## Drosophila melanogaster IRSp53, Insulin receptor substrate 53 kDa, isoform A [Q8IQE6]

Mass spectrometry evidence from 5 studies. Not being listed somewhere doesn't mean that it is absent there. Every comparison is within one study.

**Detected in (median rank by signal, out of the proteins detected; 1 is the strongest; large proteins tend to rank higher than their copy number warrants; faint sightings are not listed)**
- prepupa: rank 1800 of 6900 (1 study)
- head: rank 2400 of 5800 (2 studies, 2300 to 2500)
- larva: rank 2600 of 5100 (2 studies, 1600 to 3500)

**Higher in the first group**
- indirect flight muscles of adult Drosophila melanogaster; salm knockdown vs wild type: 1.5× (n=2)